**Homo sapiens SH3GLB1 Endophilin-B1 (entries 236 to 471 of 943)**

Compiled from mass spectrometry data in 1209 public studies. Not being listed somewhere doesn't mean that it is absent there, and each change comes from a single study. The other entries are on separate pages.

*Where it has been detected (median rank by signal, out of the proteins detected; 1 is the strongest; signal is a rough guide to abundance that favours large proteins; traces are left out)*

  pleura: rank 1600 of 5500 (1 study)
  tear fluid: rank 1200 of 3000 (5 studies, 700 to 1400)
  patient-derived glioblastoma cells: rank 1400 of 4100 (1 study)
  bone marrow mesenchymal progenitor cells: rank 1300 of 3500 (1 study)
  Kasumi-1 cells: rank 1500 of 5000 (2 studies, 1400 to 1700)
  glomerulus: rank 920 of 1800 (4 studies, 820 to 2100)
  cultured adipocytes: rank 1700 of 6000 (1 study)
  HFFF2 cells: rank 1800 of 6700 (1 study)
  HEK293 cells: rank 1700 of 5900 (48 studies, middle half 1300 to 2100)
  iPSC-derived astrocytes: rank 1800 of 6800 (4 studies, 1100 to 2300)
  peripheral blood leukemia cells: rank 1600 of 5600 (3 studies, 1500 to 1700)
  medulloblastoma: rank 1900 of 7700 (2 studies, 1800 to 2000)
  lymphoma cell lines: rank 2100 of 9100 (1 study)
  MAST109 cells: rank 2000 of 8700 (1 study)
  pancreatic stroma: rank 1600 of 5300 (1 study)
  aortic valve: rank 1400 of 3800 (1 study)
  HFF-1 cells: rank 1500 of 4700 (4 studies, 1500 to 2000)
  HEK293A cells: rank 1400 of 4400 (1 study)
  dermal microvascular endothelial cells: rank 1800 of 6700 (2 studies)
  HEK293 Flp-In cells: rank 2000 of 8400 (1 study)
  KURAMOCHI cells: rank 1600 of 5100 (1 study)
  OCI-AML5 cells: rank 1700 of 5900 (1 study)
  HaCaT cells: rank 1800 of 7100 (4 studies, 1500 to 2600)
  cerebral organoids: rank 1700 of 5700 (8 studies, middle half 1400 to 1900)
  PL-21 cells: rank 1700 of 5700 (1 study)
  circulating osteoprogenitor cells: rank 1200 of 2900 (1 study)
  AC16 cells: rank 1800 of 6500 (2 studies, 1700 to 1800)
  aortic smooth muscle cells: rank 1600 of 5300 (1 study)
  iPSC-derived cortical neurons: rank 1600 of 5500 (2 studies, 1300 to 2000)
  frontal cortex: rank 1400 of 3900 (4 studies, 620 to 2100)
  NLF cells: rank 1300 of 3600 (1 study)
  HMy2.C1R cells: rank 2000 of 7700 (1 study)
  HFFF2 cells (Homo sapiens with Human betaherpesvirus 5): rank 1800 of 6800 (1 study)
  thoracic aorta: rank 1800 of 6800 (1 study)
  chorionic villi: rank 870 of 1500 (1 study)
  AGS cells: rank 1600 of 5300 (3 studies, 1100 to 2200)
  limbal epithelial stem cells: rank 1400 of 4100 (1 study)
  MM6 cells: rank 1700 of 5900 (1 study)
  Expi293F cells: rank 1300 of 3400 (1 study)
  fibroblasts: rank 1900 of 6800 (5 studies, 1500 to 3000)
  rectal cancer: rank 1400 of 4000 (1 study)
  451Lu cells: rank 1400 of 4000 (1 study)
  fibroblasts (Homo sapiens with Murine respirovirus): rank 1900 of 7300 (1 study)
  pancreatic tumor epithelium: rank 1300 of 3200 (1 study)
  melanoma: rank 1900 of 7300 (3 studies, 920 to 2400)
  exocrine pancreas: rank 1700 of 5800 (2 studies, 1500 to 2000)
  hepatocyte-like cells: rank 1300 of 3300 (1 study)
  neutrophils: rank 1200 of 2900 (5 studies, 1100 to 1600)
  amnion: rank 1000 of 2100 (1 study)
  ovarian carcinoma: rank 1500 of 4400 (1 study)
  femoral artery: rank 1400 of 3600 (1 study)
  iPSC-derived retinal pigment epithelium: rank 2000 of 7600 (1 study)
  PC-3 cells: rank 1900 of 6900 (7 studies, 1200 to 3200)
  differentiated neurons: rank 1300 of 3200 (1 study)
  trophoblast stem cells: rank 1600 of 5200 (2 studies, 1300 to 2000)
  H441 cells: rank 2000 of 7600 (3 studies, 1700 to 2100)
  CD4+CCR6+ T cells: rank 1600 of 5000 (1 study)
  EOL-1 cells: rank 1800 of 5900 (1 study)
  U-87 MG cells: rank 2000 of 7400 (3 studies, 1700 to 3800)
  myocardium: rank 1200 of 2800 (1 study)
  astrocytes (Homo sapiens with Severe acute respiratory syndrome coronavirus 2): rank 1700 of 5600 (1 study)
  Ramos cells: rank 1700 of 5500 (4 studies, 1200 to 3100)
  LPS141 cells: rank 1900 of 6600 (1 study)
  skeletal muscle: rank 1200 of 2400 (10 studies, middle half 990 to 1500)
  CD34+ bone marrow cells: rank 1500 of 4100 (1 study)
  low-grade serous ovarian carcinoma cell lines: rank 1700 of 5500 (1 study)
  decidua: rank 1000 of 1900 (1 study)
  colon submucosa/wall: rank 1300 of 3000 (1 study)
  H9 embryonic stem cells: rank 1600 of 4600 (1 study)
  monocyte-derived macrophages: rank 1500 of 3900 (10 studies, middle half 1300 to 1800)
  honeycomb cyst airway: rank 1400 of 3500 (1 study)
  skin mast cells: rank 1300 of 2900 (1 study)
  blood neutrophils: rank 1500 of 3900 (8 studies, middle half 1400 to 1500)
  carotid atherosclerotic plaque: rank 1300 of 3000 (2 studies, 680 to 1900)
  vertebra: rank 1800 of 5700 (1 study)
  Mono-Mac-6 cells: rank 1800 of 6000 (1 study)
  MDA-MB-468 cells: rank 1900 of 6200 (4 studies, 1200 to 2600)
  amygdala: rank 980 of 1700 (1 study)
  Ewing sarcoma xenograft tumors (Homo sapiens with Mus musculus): rank 1800 of 5600 (1 study)
  RKO cells: rank 1800 of 5900 (7 studies, 380 to 2100)
  Capan-2 cells: rank 1700 of 4900 (1 study)
  epidermal keratinocytes: rank 1200 of 2600 (2 studies, 890 to 1500)
  SK-N-BE(2)-C cells: rank 1600 of 4700 (1 study)
  SNU-387 cells: rank 1900 of 6300 (2 studies, 900 to 2900)
  placental villi: rank 1400 of 3200 (1 study)
  HCC1937 cells: rank 1500 of 4100 (1 study)
  HFFF-TERT fibroblasts (Homo sapiens with Vaccinia virus): rank 2000 of 6900 (2 studies, 1400 to 2600)
  jejunal mucosa: rank 1900 of 6400 (1 study)
  HT-29 cells: rank 2200 of 8300 (4 studies, 1700 to 3600)
  LP-1 cells: rank 2200 of 8100 (1 study)
  astrocytes: rank 1500 of 4000 (3 studies, 1300 to 1600)
  astrocytes (Homo sapiens with Human immunodeficiency virus 1 with Severe acute respiratory syndrome coronavirus 2): rank 1800 of 5600 (1 study)
  lung: rank 1400 of 3200 (10 studies, middle half 1200 to 1800)
  A549 cells (Homo sapiens with Simian adenovirus Y25 with Severe acute respiratory syndrome coronavirus 2): rank 1900 of 6400 (1 study)
  jejunal enteroids: rank 2000 of 6700 (1 study)
  NCI-H1975 cells: rank 1800 of 5500 (2 studies, 1700 to 1900)
  HFFF-TERT fibroblasts (Homo sapiens with human cytomegalovirus): rank 1800 of 5800 (1 study)
  urothelial cells: rank 2100 of 7500 (1 study)
  N/TERT keratinocytes: rank 1700 of 4700 (1 study)
  HFFF-TERT fibroblasts: rank 2000 of 6900 (2 studies, 1400 to 2600)
  LNCaP AI cells: rank 2000 of 6700 (1 study)
  KMS-34 cells: rank 1700 of 4700 (1 study)
  skeletal muscle myotubes: rank 1400 of 3400 (2 studies, 1200 to 1700)
  skin: rank 1600 of 4200 (6 studies, 470 to 2500)
  NT2-D1 cells: rank 1700 of 4800 (1 study)
  brain: rank 1700 of 4700 (5 studies, 1200 to 2100)
  left ventricle myocardium: rank 1300 of 2700 (1 study)
  OVCAR-8 cells: rank 2000 of 6300 (2 studies, 1000 to 2900)
  regulatory T cells: rank 1400 of 3100 (1 study)
  urothelial cells (Homo sapiens with BK polyomavirus): rank 2100 of 7500 (1 study)
  cerebral cortex: rank 1800 of 5500 (5 studies, 1500 to 1900)
  NB1 cells: rank 2300 of 8300 (2 studies, 1800 to 2700)
  MM.1S cells: rank 1900 of 5600 (8 studies, middle half 1500 to 2000)
  MV4-11 cells: rank 2100 of 7000 (4 studies, 1600 to 2900)
  VL-17A cells: rank 1900 of 6100 (1 study)
  Jurkat cells: rank 2000 of 6500 (15 studies, middle half 1700 to 2200)
  ML-2 cells: rank 1900 of 5800 (1 study)
  PNT1A cells: rank 1800 of 5300 (1 study)
  colon mucosa: rank 1500 of 3700 (4 studies, 1400 to 2400)
  pluripotent stem cell-derived neurons: rank 1600 of 4100 (1 study)
  dermis: rank 1200 of 2500 (2 studies, 1200 to 1300)
  epidermis: rank 1200 of 2400 (2 studies, 890 to 1600)
  H4 neuroglioma cells: rank 1500 of 3500 (1 study)
  iPSC-derived midbrain progenitor cells: rank 2000 of 6700 (1 study)
  placental villi (Homo sapiens with Zika virus): rank 1400 of 3200 (1 study)
  thrombus: rank 1200 of 2300 (1 study)
  bladder cancer cell lines: rank 1700 of 4900 (1 study)
  middle temporal gyrus: rank 1400 of 3200 (1 study)
  OV231 cells: rank 2100 of 7200 (1 study)
  U2OS cells: rank 1900 of 5400 (17 studies, middle half 1500 to 2100)
  adipose tissue mast cells: rank 1400 of 3000 (1 study)
  conventional CD4+ T cells: rank 1400 of 3000 (1 study)
  kidney tubules: rank 1800 of 5000 (1 study)
  skin fibroblasts: rank 1600 of 4100 (9 studies, middle half 1300 to 1700)
  hESC-derived organoids: rank 2200 of 7200 (1 study)
  cytotrophoblast progenitor cells: rank 1400 of 2900 (1 study)
  OVCAR-3 cells: rank 2400 of 8700 (2 studies, 2200 to 2500)
  white matter: rank 1500 of 3600 (3 studies, 1200 to 3200)
  SK-OV-3 cells: rank 1700 of 4400 (4 studies, 1500 to 2000)
  podocytes: rank 1300 of 2700 (2 studies, 1200 to 1400)
  bone marrow reticulocytes: rank 1100 of 1700 (1 study)
  TIG-3 cells: rank 2100 of 6700 (1 study)
  gingival crevicular fluid (Homo sapiens with microbial community): rank 1300 of 2500 (1 study)
  pancreatic islets: rank 1800 of 4700 (3 studies, 1400 to 2000)
  monocyte-derived mature dendritic cells (Homo sapiens with Human alphaherpesvirus 2): rank 1600 of 3900 (1 study)
  Huh7 xenograft tumor (Homo sapiens with Mus musculus): rank 1700 of 4400 (1 study)
  BT-474 cells: rank 2000 of 5800 (4 studies, 1400 to 2800)
  olfactory bulb: rank 1300 of 2700 (1 study)
  HFF-1 cells (Homo sapiens with Monkeypox virus): rank 1400 of 3000 (1 study)
  Panc 10.05 cells: rank 1900 of 5500 (1 study)
  THP-1 cells: rank 1800 of 4600 (18 studies, middle half 1300 to 2100)
  T47D cells: rank 1900 of 5600 (5 studies, 1100 to 3100)
  BLM cells: rank 2300 of 7700 (1 study)
  pancreatic tumor stroma: rank 1100 of 1900 (1 study)
  RC-K8 cells: rank 2300 of 7800 (1 study)
  U937 cells: rank 2000 of 5800 (5 studies, 1400 to 2700)
  SNU-C5 cells: rank 2300 of 8000 (1 study)
  exocrine pancreas parenchyma: rank 2000 of 5900 (1 study)
  MCF10A cells: rank 2000 of 6000 (8 studies, middle half 1800 to 2000)
  CD3+ T cells: rank 1500 of 3100 (1 study)
  glioblastoma stem cells: rank 1500 of 3400 (1 study)
  RPTEC/TERT1 cells: rank 1500 of 3300 (2 studies, 1300 to 1800)
  chronic lymphocytic leukemia cells: rank 1600 of 3800 (3 studies, 990 to 1700)
  colorectal tumor: rank 1700 of 4000 (5 studies, 1000 to 3600)
  T2 cells: rank 1800 of 4700 (1 study)
  sensorimotor cortex: rank 1500 of 3200 (1 study)
  endometrium: rank 1600 of 4000 (1 study)
  SNU-C5 cells (Homo sapiens with Escherichia coli): rank 2500 of 9100 (1 study)
  HK-2 cells: rank 1800 of 4600 (2 studies, 900 to 2700)
  pancreatic duct-like organoids: rank 1900 of 5200 (2 studies, 1600 to 2200)
  TT cells: rank 2400 of 8100 (1 study)
  retinal pigment epithelium: rank 2200 of 7100 (1 study)
  prefrontal cortex: rank 2500 of 8500 (1 study)
  SEM cells: rank 2400 of 8100 (1 study)
  KM12C cells: rank 2200 of 6800 (1 study)
  brainstem organoids: rank 1500 of 3000 (1 study)
  epithelium overlying fibroblastic foci: rank 1300 of 2500 (1 study)
  bile duct: rank 1800 of 4600 (1 study)
  AsPC-1 cells: rank 1700 of 4000 (3 studies, 1600 to 2100)
  adrenal gland: rank 2100 of 6300 (3 studies, 1800 to 3100)
  bone marrow leukemic blasts: rank 1200 of 2200 (1 study)
  blastocyst: rank 2000 of 5800 (1 study)
  EBC-1 cells: rank 1900 of 5000 (2 studies, 1500 to 2300)
  induced hepatocytes: rank 2100 of 5900 (1 study)
  Flp-In T-REx 293 cells: rank 2400 of 8300 (1 study)
  KM12SM cells: rank 2200 of 6700 (1 study)
  olfactory neuroepithelial cells: rank 1500 of 2900 (1 study)
  HPAF-II cells: rank 1700 of 3800 (2 studies, 1600 to 1700)
  bone marrow plasma cells: rank 1900 of 4900 (2 studies, 1400 to 2400)
  CD8+ CAR-T cells: rank 2100 of 6400 (1 study)
  QH cells: rank 1600 of 3500 (1 study)
  SK-N-BE(2) cells: rank 2200 of 6600 (2 studies, 1800 to 2600)
  1321N1 cells: rank 2800 of 11000 (1 study)
  stem cell-derived islets: rank 1800 of 4700 (1 study)
  monocyte-derived mature dendritic cells: rank 1700 of 3900 (1 study)
  H1299 cells: rank 2300 of 7300 (3 studies, 1600 to 2400)
  A549-ACE2 cells (Homo sapiens with Severe acute respiratory syndrome-related coronavirus): rank 2000 of 5700 (1 study)
  JHOC-5 cells: rank 2200 of 6900 (2 studies, 1300 to 3200)
  tumor-associated macrophages: rank 1900 of 4700 (2 studies, 1800 to 1900)
  neural progenitor cells: rank 2300 of 7300 (3 studies, 2000 to 2800)
  SNU-423 cells: rank 2200 of 6600 (1 study)
  MDA-MB-415 cells: rank 1700 of 4000 (1 study)
  kidney: rank 1600 of 3600 (6 studies, 1400 to 2100)
  placenta barrier model: rank 2300 of 7000 (1 study)
  MOLT-4 cells: rank 2000 of 5600 (2 studies, 1900 to 2200)
  premotor cortex: rank 1700 of 3700 (1 study)
  induced pluripotent stem cells: rank 2400 of 7700 (15 studies, middle half 2100 to 2700)
  skull: rank 2000 of 5100 (1 study)
  mammary epithelial and breast cancer cell lines: rank 1800 of 4300 (1 study)
  valve interstitial cells: rank 2400 of 7600 (1 study)
  ABC-1 cells: rank 1600 of 3300 (1 study)
  KCNR cells: rank 2600 of 8700 (1 study)
  T24 cells: rank 1800 of 4400 (4 studies, 1300 to 2100)
  Caki-1 cells: rank 1300 of 2200 (1 study)
  substantia nigra: rank 2000 of 5200 (1 study)
  head and neck squamous cell carcinoma tumor: rank 2700 of 9200 (1 study)
  neuroblastoma cells: rank 1700 of 3800 (1 study)
  cancer cell lines: rank 2300 of 6900 (2 studies, 2200 to 2400)
  trophectoderm stem cells: rank 1500 of 3000 (1 study)
  CD4+ CAR-T cells: rank 2000 of 5100 (1 study)
  soleus muscle: rank 1900 of 4700 (2 studies, 1400 to 2400)
  ECRF24 cells: rank 1600 of 3300 (1 study)
  temporal lobe: rank 1700 of 3800 (1 study)
  Calu-3 cells (Homo sapiens with Severe acute respiratory syndrome coronavirus 2): rank 2400 of 7400 (4 studies, 1100 to 3400)
  OCI-AML2 cells: rank 2200 of 6100 (1 study)
  naive T cells: rank 2100 of 5400 (1 study)
  786-O cells: rank 1300 of 2200 (1 study)
  jejunal enterocytes: rank 2200 of 6200 (1 study)
  lung adenocarcinoma cells: rank 2400 of 7100 (2 studies, 2300 to 2500)
  activated CD4+ T cells: rank 1700 of 3400 (1 study)
  nasal epithelium ALI culture (Homo sapiens with Severe acute respiratory syndrome coronavirus 2): rank 1900 of 4300 (1 study)
  monocyte-derived dendritic cells: rank 1300 of 2100 (1 study)
  LOUCY cells: rank 1700 of 3600 (1 study)
  differentiated neural progenitor cells: rank 2200 of 5900 (1 study)
  placenta: rank 1400 of 2500 (1 study)
  transplanted colon organoids: rank 1900 of 4700 (1 study)